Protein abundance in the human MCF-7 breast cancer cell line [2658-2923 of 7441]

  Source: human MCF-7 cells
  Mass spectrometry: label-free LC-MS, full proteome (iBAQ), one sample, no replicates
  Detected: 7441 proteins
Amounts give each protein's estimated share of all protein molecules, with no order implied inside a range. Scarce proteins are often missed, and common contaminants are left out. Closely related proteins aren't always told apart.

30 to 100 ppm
AARS2 (Alanine--tRNA ligase, mitochondrial); AARSD1 (Alanyl-tRNA editing protein Aarsd1); ABHD16A (Phosphatidylserine lipase ABHD16A); ACAP2 (Arf-GAP with coiled-coil, ANK repeat and PH domain-containing protein 2); ACO1 (Cytoplasmic aconitate hydratase); ACTMAP (Actin maturation protease); ADD3 (Gamma-adducin); AGO2 (Protein argonaute-2); AK6 (Adenylate kinase isoenzyme 6); AKT2 (RAC-beta serine/threonine-protein kinase); ANKFY1 (Rabankyrin-5); AP1G2 (AP-1 complex subunit gamma-like 2); ARHGEF16 (Rho guanine nucleotide exchange factor 16); ARID1A (AT-rich interactive domain-containing protein 1A); ARL1 (ADP-ribosylation factor-like protein 1); ARL14EP (ARL14 effector protein); ARMC10 (Armadillo repeat-containing protein 10); ARPP19 (cAMP-regulated phosphoprotein 19); ARRB1 (Beta-arrestin-1); ASCC1 (Activating signal cointegrator 1 complex subunit 1).
ASL (Argininosuccinate lyase); ASPSCR1 (Tether containing UBX domain for GLUT4); ATE1 (Arginyl-tRNA--protein transferase 1); ATP5PF (ATP synthase peripheral stalk subunit F6, mitochondrial); AVL9 (Late secretory pathway protein AVL9 homolog); BAZ1A (Bromodomain adjacent to zinc finger domain protein 1A); BNIP3 (BCL2/adenovirus E1B 19 kDa protein-interacting protein 3); C2CD5 (C2 domain-containing protein 5); CAMSAP3 (Calmodulin-regulated spectrin-associated protein 3); CASP7 (Caspase-7); CCDC59 (Thyroid transcription factor 1-associated protein 26); CDC23 (Cell division cycle protein 23 homolog); CEP44 (Centrosomal protein of 44 kDa); CETN2 (Centrin-2); CFAP298 (Cilia- and flagella-associated protein 298); CIAO2A (Cytosolic iron-sulfur assembly component 2A); COMMD5 (COMM domain-containing protein 5); COQ9 (Ubiquinone biosynthesis protein COQ9, mitochondrial); COX7A2 (Cytochrome c oxidase subunit 7A2, mitochondrial); CPOX (Oxygen-dependent coproporphyrinogen-III oxidase, mitochondrial).
CRTC2 (CREB-regulated transcription coactivator 2); CTSC (Dipeptidyl peptidase 1); CYBC1 (Cytochrome b-245 chaperone 1); DCUN1D5 (DCN1-like protein 5); DEF6 (Differentially expressed in FDCP 6 homolog); DERPC (Decreased expression in renal and prostate cancer protein); DHX16 (Pre-mRNA-splicing factor ATP-dependent RNA helicase DHX16); DIDO1 (Death-inducer obliterator 1); DIMT1 (Dimethyladenosine transferase); DKK1 (Dickkopf-related protein 1); DNAJC10 (DnaJ homolog subfamily C member 10); EDC3 (Enhancer of mRNA-decapping protein 3); EFL1 (Elongation factor-like GTPase 1); EIF2B2 (Translation initiation factor eIF2B subunit beta); EMC7 (Endoplasmic reticulum membrane protein complex subunit 7); EPHX1 (Epoxide hydrolase 1); EPN1 (Epsin-1); EPPK1 (Epiplakin); EXOC3 (Exocyst complex component 3); EXOSC1 (Exosome complex component CSL4).
EXOSC3 (Exosome complex component RRP40); FAF1 (FAS-associated factor 1); FAHD1 (Oxaloacetate tautomerase FAHD1, mitochondrial); FAM114A1 (Protein NOXP20); FAM241B (Protein FAM241B); FLAD1 (FAD synthase); FOXK2 (Forkhead box protein K2); GAMT (Guanidinoacetate N-methyltransferase); GATD1 (Glutamine amidotransferase-like class 1 domain-containing protein 1); GBA1 (Lysosomal acid glucosylceramidase); GGA2 (ADP-ribosylation factor-binding protein GGA2); GINS2 (DNA replication complex GINS protein PSF2); GOLGA2 (Golgin subfamily A member 2); GOLGA5 (Golgin subfamily A member 5); GOSR1 (Golgi SNAP receptor complex member 1); GTF2A1 (Transcription initiation factor IIA subunit 1); GTPBP3 (5-taurinomethyluridine-[tRNA] synthase subunit GTPB3, mitochondrial); HDHD3 (Haloacid dehalogenase-like hydrolase domain-containing protein 3); HNRNPLL (Heterogeneous nuclear ribonucleoprotein L-like); HPF1 (Histone PARylation factor 1).
HS1BP3 (HCLS1-binding protein 3); HSDL1 (Inactive hydroxysteroid dehydrogenase-like protein 1); HSP90AB2P (Putative heat shock protein HSP 90-beta 2); HTATIP2 (Protein HTATIP2); IGFBP5 (Insulin-like growth factor-binding protein 5); ILK (Scaffold protein ILK); INO80E (INO80 complex subunit E); INPPL1 (Phosphatidylinositol 3,4,5-trisphosphate 5-phosphatase 2); IPO11 (Importin-11); IPO8 (Importin-8); IRF2BPL (Probable E3 ubiquitin-protein ligase IRF2BPL); IRGQ (Immunity-related GTPase family Q protein); ISCA2 (Iron-sulfur cluster assembly 2 homolog, mitochondrial); ITGAV (Integrin alpha-V); KIAA1143 (Uncharacterized protein KIAA1143); KIF11 (Kinesin-like protein KIF11); KRR1 (KRR1 small subunit processome component homolog); L1CAM (Neural cell adhesion molecule L1); LAMTOR2 (Ragulator complex protein LAMTOR2); LAS1L (Ribosomal biogenesis protein LAS1L).
LDB1 (LIM domain-binding protein 1); LEMD3 (Inner nuclear membrane protein Man1); LEO1 (RNA polymerase-associated protein LEO1); LGMN (Legumain); LNPK (Endoplasmic reticulum junction formation protein lunapark); LPCAT1 (Lysophosphatidylcholine acyltransferase 1); M6PR (Cation-dependent mannose-6-phosphate receptor); MAD1L1 (Mitotic spindle assembly checkpoint protein MAD1); MAP2K6 (Dual specificity mitogen-activated protein kinase kinase 6); MAPK9 (Mitogen-activated protein kinase 9); MAX (Protein max); MCL1 (Induced myeloid leukemia cell differentiation protein Mcl-1); MFAP1 (Microfibrillar-associated protein 1); MFSD10 (Major facilitator superfamily domain-containing protein 10); MLH1 (DNA mismatch repair protein Mlh1); MORC2 (ATPase MORC2); MRPL4 (Large ribosomal subunit protein uL4m); MRPL50 (Large ribosomal subunit protein mL50); MRPS18C (Small ribosomal subunit protein bS18m); MRPS21 (Small ribosomal subunit protein bS21m).
MRPS33 (Small ribosomal subunit protein mS33); MRPS7 (Small ribosomal subunit protein uS7m); MTX1 (Metaxin-1); NCBP3 (Nuclear cap-binding protein subunit 3); NCK2 (Cytoplasmic protein NCK2); NDUFA7 (NADH dehydrogenase [ubiquinone] 1 alpha subcomplex subunit 7); NDUFAF4 (NADH dehydrogenase [ubiquinone] 1 alpha subcomplex assembly factor 4); NDUFAF7 (Protein arginine methyltransferase NDUFAF7, mitochondrial); NDUFS5 (NADH dehydrogenase [ubiquinone] iron-sulfur protein 5); NEK7 (Serine/threonine-protein kinase Nek7); NIFK (MKI67 FHA domain-interacting nucleolar phosphoprotein); NME3 (Nucleoside diphosphate kinase 3); NRDC (Nardilysin); NTHL1 (Endonuclease III-like protein 1); NUB1 (NEDD8 ultimate buster 1); NUDCD3 (NudC domain-containing protein 3); NUDT19 (Acyl-coenzyme A diphosphatase NUDT19); NUMB (Protein numb homolog); NUP35 (Nucleoporin NUP35); OAT (Ornithine aminotransferase, mitochondrial).
OCRL (Inositol polyphosphate 5-phosphatase OCRL); ORC2 (Origin recognition complex subunit 2); OSBP (Oxysterol-binding protein 1); OTULIN (Ubiquitin thioesterase otulin); PCCA (Propionyl-CoA carboxylase alpha chain, mitochondrial); PDCD2L (Programmed cell death protein 2-like); PDPK1/PDPK2P (3-phosphoinositide-dependent protein kinase 1); PDXP (Chronophin); PEX19/DCAF8 (Peroxisomal biogenesis factor 19); PIH1D1 (PIH1 domain-containing protein 1); PNN (Pinin); POLA2 (DNA polymerase alpha subunit B); POLR1A (DNA-directed RNA polymerase I subunit RPA1); POLR1B (DNA-directed RNA polymerase I subunit RPA2); POLR1G (DNA-directed RNA polymerase I subunit RPA34); POLR2A (DNA-directed RNA polymerase II subunit RPB1); POLR2G (DNA-directed RNA polymerase II subunit RPB7); PPAN (Suppressor of SWI4 1 homolog); PPP1CC (Serine/threonine-protein phosphatase PP1-gamma catalytic subunit); PPP4C (Serine/threonine-protein phosphatase 4 catalytic subunit).
PRAF2 (PRA1 family protein 2); PRCC (Proline-rich protein PRCC); PRORP (Mitochondrial ribonuclease P catalytic subunit); PRRC2A (Protein PRRC2A); PSMB8 (Proteasome subunit beta type-8); PTGFRN (Prostaglandin F2 receptor negative regulator); PTK2 (Focal adhesion kinase 1); PTPN23 (Tyrosine-protein phosphatase non-receptor type 23); RAB21 (Ras-related protein Rab-21); RABGAP1 (Rab GTPase-activating protein 1); RABL6 (Rab-like protein 6); RACGAP1 (Rac GTPase-activating protein 1); RBM22 (Pre-mRNA-splicing factor RBM22); REL (Proto-oncogene c-Rel); RFK (Riboflavin kinase); RHOG (Rho-related GTP-binding protein RhoG); RHOT2 (Mitochondrial Rho GTPase 2); RNF181 (E3 ubiquitin-protein ligase RNF181); RNF214 (RING finger protein 214); RPAP3 (RNA polymerase II-associated protein 3).
RPL26L1 (Ribosomal protein uL24-like); RRS1 (Ribosome biogenesis regulatory protein homolog); RTN2 (Reticulon-2); RWDD1 (RWD domain-containing protein 1); SAFB2 (Scaffold attachment factor B2); SAP18 (Histone deacetylase complex subunit SAP18); SCYL2 (SCY1-like protein 2); SEC24A (Protein transport protein Sec24A); SEC24B (Protein transport protein Sec24B); SELENOW (Selenoprotein W); SEMA3C (Semaphorin-3C); SHC1 (SHC-transforming protein 1); SKIC2 (Superkiller complex protein 2); SKIC8 (Superkiller complex protein 8); SLC25A22 (Mitochondrial glutamate carrier 1); SLC39A14 (Metal cation symporter ZIP14); SMARCC1 (SWI/SNF complex subunit SMARCC1); SMG9 (Nonsense-mediated mRNA decay factor SMG9); SOD2 (Superoxide dismutase [Mn], mitochondrial); SPIN1 (Spindlin-1).
SPOUT1 (28S rRNA (uridine-N(3))-methyltransferase); SRFBP1 (Serum response factor-binding protein 1); SSR3 (Translocon-associated protein subunit gamma); STEEP1 (STING ER exit protein); STIM1 (Stromal interaction molecule 1); STK26 (Serine/threonine-protein kinase 26); STOML2 (Stomatin-like protein 2, mitochondrial); STT3B (Dolichyl-diphosphooligosaccharide--protein glycosyltransferase subunit STT3B); SUN2 (SUN domain-containing protein 2); SURF6 (Surfeit locus protein 6); TAMM41 (Phosphatidate cytidylyltransferase, mitochondrial); TAPBP (Tapasin); TBP/TBPL2 (TATA-box-binding protein); TDG (G/T mismatch-specific thymine DNA glycosylase); TDP2 (Tyrosyl-DNA phosphodiesterase 2); TDRKH (Tudor and KH domain-containing protein); TERF2IP (Telomeric repeat-binding factor 2-interacting protein 1); THOC5 (THO complex subunit 5); TLE5 (TLE family member 5); TMEM38B (Trimeric intracellular cation channel type B).
TMEM9B (Transmembrane protein 9B); TMTC3 (Protein O-mannosyl-transferase TMTC3); TNPO2 (Transportin-2); TOM1L1 (TOM1-like protein 1); TPBG (Trophoblast glycoprotein); TRAFD1 (TRAF-type zinc finger domain-containing protein 1); TRAM1 (Translocating chain-associated membrane protein 1); TRAPPC6A (Trafficking protein particle complex subunit 6A); TRAPPC6B (Trafficking protein particle complex subunit 6B); TRIM15 (E3 ubiquitin-protein ligase TRIM15); TRIM3 (Tripartite motif-containing protein 3); TRMT1 (tRNA (guanine(26)-N(2))-dimethyltransferase); TUBGCP2 (Gamma-tubulin complex component 2); TUBGCP3 (Gamma-tubulin complex component 3); TXLNG (Gamma-taxilin); UBA3 (NEDD8-activating enzyme E1 catalytic subunit); UBE2E1 (Ubiquitin-conjugating enzyme E2 E1); UBE3A (Ubiquitin-protein ligase E3A); UBQLN2 (Ubiquilin-2); UBR5 (E3 ubiquitin-protein ligase UBR5).
UNC119B (Protein unc-119 homolog B); UQCC1 (Ubiquinol-cytochrome c reductase complex assembly factor 1); UQCC6 (Ubiquinol-cytochrome c reductase complex assembly factor 6); VAMP5 (Vesicle-associated membrane protein 5); VPS26B (Vacuolar protein sorting-associated protein 26B); VPS52 (Vacuolar protein sorting-associated protein 52 homolog); WDR12 (Ribosome biogenesis protein WDR12); YBX3 (Y-box-binding protein 3); YIF1A (Protein YIF1A); ZC3H14 (Zinc finger CCCH domain-containing protein 14); ZC3H6 (Zinc finger CCCH domain-containing protein 6); ZC3HAV1 (Zinc finger CCCH-type antiviral protein 1); ZFP36L2 (mRNA decay activator protein ZFP36L2); ZFP91 (E3 ubiquitin-protein ligase ZFP91); ZMIZ2 (Zinc finger MIZ domain-containing protein 2); ZNF687 (Zinc finger protein 687).

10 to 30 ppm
AGPS (Alkyldihydroxyacetonephosphate synthase, peroxisomal); CUL4B (Cullin-4B); DENND10 (DENN domain-containing protein 10); DHX38 (Pre-mRNA-splicing factor ATP-dependent RNA helicase PRP16); NADSYN1 (Glutamine-dependent NAD(+) synthetase); NRF1 (Nuclear respiratory factor 1); PGM3 (Phosphoacetylglucosamine mutase); QPCTL (Glutaminyl-peptide cyclotransferase-like protein); TARBP2 (RISC-loading complex subunit TARBP2); VPS72 (Vacuolar protein sorting-associated protein 72 homolog).